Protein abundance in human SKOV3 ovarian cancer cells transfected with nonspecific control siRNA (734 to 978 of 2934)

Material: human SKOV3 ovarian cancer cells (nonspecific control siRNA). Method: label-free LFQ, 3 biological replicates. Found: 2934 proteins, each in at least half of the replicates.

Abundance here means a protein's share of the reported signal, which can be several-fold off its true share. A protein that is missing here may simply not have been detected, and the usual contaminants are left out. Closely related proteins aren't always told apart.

734. IARS2  0.02%
735. BLVRB  0.02%
736. ASRGL1  0.02%
737. SNX9  0.02%
738. EHD4  0.02%
739. KPNA4  0.02%
740. COASY  0.02%
741. KLC1  0.02%
742. SLC16A1  0.02%
743. FLII  0.02%
744. SSRP1  0.02%
745. ACOT7  0.02%
746. GRB7  0.02%
747. MAT2A  0.02%
748. C1QBP  0.02%
749. TIMM44  0.02%
750. ATP6V1A  0.02%
751. ASS1  0.02%
752. RPS16  0.02%
753. STXBP2  0.02%
754. SLC30A1  0.02%
755. PRPF19  0.02%
756. ANP32B  0.02%
757. DYNLRB1/DYNLRB2  0.02%
758. GNAI2  0.02%
759. OGDH  0.02%
760. ATP5F1C  0.019%
761. KRT7  0.019%
762. ATP5F1D  0.019%
763. GBE1  0.019%
764. TXNL1  0.019%
765. RAP1GDS1  0.019%
766. MCTS1  0.019%
767. SHTN1  0.019%
768. EIF3D  0.019%
769. PPP6R3  0.019%
770. SLC25A1  0.019%
771. USP5  0.019%
772. PSMB8  0.019%
773. COPS4  0.019%
774. PAFAH1B2  0.019%
775. EIF4G2  0.019%
776. PLPBP  0.019%
777. PSME2  0.019%
778. CAPS  0.019%
779. CARS1  0.019%
780. PSMA4  0.019%
781. ECH1  0.019%
782. FUBP1  0.019%
783. NAPRT  0.019%
784. FLOT1  0.019%
785. OSBP  0.019%
786. PTPA  0.018%
787. U2AF1/U2AF1L4  0.018%
788. ARF6  0.018%
789. ESD  0.018%
790. SUCLA2  0.018%
791. PTMA  0.018%
792. NOMO3/NOMO2/NOMO1  0.018%
793. PDHA1  0.018%
794. QARS1  0.018%
795. CHD4  0.018%
796. MANF  0.018%
797. EIF3F  0.018%
798. NQO1  0.018%
799. FARSB  0.018%
800. HPRT1  0.018%
801. EIF3L  0.018%
802. FERMT2  0.018%
803. PSME3  0.018%
804. HINT2  0.018%
805. PTGIS  0.018%
806. AK4  0.018%
807. ADAR  0.018%
808. SFXN3  0.018%
809. DLAT  0.018%
810. MYH14  0.018%
811. MTAP  0.018%
812. PSMB7  0.018%
813. TPP2  0.018%
814. BLVRA  0.017%
815. RBBP7  0.017%
816. FAM114A2  0.017%
817. PFDN2  0.017%
818. SMC3  0.017%
819. FKBP2  0.017%
820. MIF  0.017%
821. LUC7L3  0.017%
822. UBE2V2  0.017%
823. CYRIB  0.017%
824. RANGAP1  0.017%
825. PFDN5  0.017%
826. RTRAF  0.017%
827. SUCLG1  0.017%
828. COPE  0.017%
829. CPSF6  0.017%
830. STMN1  0.017%
831. SAE1  0.017%
832. MAK16  0.017%
833. GNS  0.017%
834. PSMD5  0.017%
835. SNRPD2  0.017%
836. DEK  0.017%
837. ACAT2  0.017%
838. NCEH1  0.017%
839. PNN  0.017%
840. EIF3M  0.017%
841. TMED2  0.017%
842. ABCF1  0.017%
843. AP1B1  0.017%
844. GSPT1  0.016%
845. PABPC4  0.016%
846. ALDH1B1  0.016%
847. TFRC  0.016%
848. RANBP2  0.016%
849. NASP  0.016%
850. SNX1  0.016%
851. RPL36  0.016%
852. PGM3  0.016%
853. IDO1  0.016%
854. RPS27L/RPS27  0.016%
855. EIF6  0.016%
856. ATAD3A  0.016%
857. GSR  0.016%
858. HMGB3  0.016%
859. SLC2A1  0.016%
860. FAM114A1  0.016%
861. TBCA  0.016%
862. TFG  0.016%
863. NANS  0.016%
864. HMGN1  0.016%
865. PITPNB  0.016%
866. SRSF2  0.016%
867. CORO1C  0.016%
868. AP3B1  0.016%
869. SLC25A13  0.016%
870. SCP2  0.016%
871. DYNC1I2  0.016%
872. ANP32E  0.016%
873. PITRM1  0.016%
874. RPS21  0.016%
875. ABCD3  0.016%
876. SWAP70  0.016%
877. ARPC1B  0.016%
878. DIS3L2  0.016%
879. MACF1  0.016%
880. SART3  0.016%
881. PSMA3  0.016%
882. RPL26L1/RPL26  0.016%, found in 2 of 3
883. CRYZ  0.016%
884. EIF3E  0.016%
885. SEC63  0.016%
886. ANXA6  0.016%
887. SEC22B  0.016%
888. ABCE1  0.016%
889. MYH10  0.015%
890. CYCS  0.015%
891. IGF2R  0.015%
892. SPAG9  0.015%
893. TOMM70  0.015%
894. SLC25A3  0.015%
895. PPP2R2A  0.015%
896. GSTO1  0.015%
897. RHOG  0.015%
898. SKP1  0.015%
899. NCKAP1  0.015%
900. PTPN1  0.015%
901. COPZ1  0.015%
902. COMT  0.015%
903. TKFC  0.015%
904. EIF4A2  0.015%
905. HSDL2  0.015%
906. COTL1  0.015%
907. BTF3  0.015%
908. FKBP4  0.015%
909. SAFB  0.015%
910. UBE2M  0.015%
911. AHSA1  0.015%
912. TMEM43  0.015%
913. RALY  0.015%
914. GLOD4  0.015%
915. SH3GLB2  0.015%
916. BTF3L4  0.015%
917. GMFB  0.015%
918. NUMB  0.015%
919. HARS1  0.015%
920. RPL15  0.015%
921. SH3GL1  0.015%
922. PSMD4  0.015%
923. PPP1R7  0.015%
924. PCMT1  0.015%
925. ECI2  0.015%
926. APEH  0.015%
927. NUCB2  0.015%
928. ATP5MG  0.015%
929. HIBADH  0.015%
930. TOMM40  0.015%
931. NUCKS1  0.015%
932. ATP5PF  0.015%
933. SEC24C  0.015%
934. FXR1  0.015%
935. RO60  0.015%
936. NDUFS2  0.015%
937. PDS5A  0.015%
938. LUC7L2  0.015%
939. SSR1  0.015%
940. NDUFA10  0.014%
941. MOV10  0.014%
942. MAGOHB  0.014%
943. ADSS2  0.014%
944. EPS8L2  0.014%
945. EIF3G  0.014%
946. TARDBP  0.014%
947. HSPA2  0.014%
948. DDRGK1  0.014%
949. SPATS2L  0.014%
950. NIPSNAP1  0.014%
951. ACO1  0.014%
952. ELOC  0.014%
953. SFXN1  0.014%
954. EEF1A2  0.014%
955. UBTF  0.014%
956. MCU  0.014%
957. ASAH1  0.014%
958. XPNPEP1  0.014%
959. XRN2  0.014%
960. PTGR1  0.014%
961. RRAS2  0.014%
962. BZW1  0.014%
963. CERS2  0.014%
964. OCIAD2  0.014%
965. GPD2  0.014%
966. MYDGF  0.014%
967. PTPN11  0.014%
968. GRPEL1  0.014%
969. CAMK2D  0.014%
970. RPS6KA3  0.014%
971. GNPDA1  0.014%
972. BCLAF1  0.014%
973. IDH3B  0.014%
974. DLG1  0.014%
975. ILK  0.014%
976. IGF2BP2  0.014%
977. NSUN2  0.014%
978. EIF2AK4  0.014%